**PRDX3 (Thioredoxin-dependent peroxide reductase, mitochondrial), Bos taurus**

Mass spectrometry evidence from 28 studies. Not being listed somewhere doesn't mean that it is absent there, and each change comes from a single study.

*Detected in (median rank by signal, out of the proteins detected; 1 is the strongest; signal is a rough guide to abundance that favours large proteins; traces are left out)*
4-6 cell embryo [#100 of 1600 (1 study)]
8-12 cell embryo [#120 of 1600 (1 study)]
blastocyst [#140 of 2200 (2 studies, 78 to 210)]
embryo [#140 of 1700 (1 study)]
corpus luteum [#140 of 1700 (1 study)]
testis [#350 of 4400 (1 study)]
granulosa cells [#420 of 4100 (1 study)]
liver [#180 of 720 (1 study)]
kidney [#560 of 5200 (1 study)]
skeletal muscle [#240 of 940 (1 study)]
oocytes [#240 of 700 (2 studies, 210 to 270)]
arcuate nucleus [#600 of 4300 (1 study)]
cerebral cortex [#350 of 1200 (1 study)]
submandibular gland [#610 of 3100 (1 study)]
longissimus thoracis muscle [#280 of 600 (1 study)]
MDBK cells (Bos taurus with Caprine alphaherpesvirus 1) [#640 of 3100 (1 study)]
peripheral blood lymphocytes [#500 of 1900 (1 study)]
MDBK cells [#670 of 3100 (1 study)]
soft palate epithelial cells (Bos taurus with Foot-and-mouth disease virus) [#650 of 2400 (1 study)]
anterior pituitary [#810 of 3800 (1 study)]
endometrial epithelial cells [#570 of 1700 (1 study)]
rumen epithelium [#790 of 3000 (1 study)]
cumulus cells [#820 of 2100 (1 study)]
milk somatic cells [#800 of 1500 (1 study)]
myoblasts [#2300 of 4800 (1 study)]

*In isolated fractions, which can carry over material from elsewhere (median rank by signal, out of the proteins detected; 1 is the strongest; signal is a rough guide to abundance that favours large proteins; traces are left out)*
heart, mitochondria [#66 of 3500 (1 study)]
retinal rod outer segment discs, membranes [#89 of 380 (1 study)]
rod outer segments, membranes [#500 of 2900 (1 study)]

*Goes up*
estrous cycle day 8-12 vs day 5-7, in corpus luteum of German Fleckvieh dairy cows: 3× (n=8)
conventional differentiation medium vs undifferentiated myoblasts in myoblast medium, in primary bovine myoblast lines derived from skeletal muscle and expanded in culture: 1.6× (n=2)

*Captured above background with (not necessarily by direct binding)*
anti-alpha4s pull-down vs OX8 control antibody pull-down, in immunoprecipitates from bovine testis: 9× (n=4)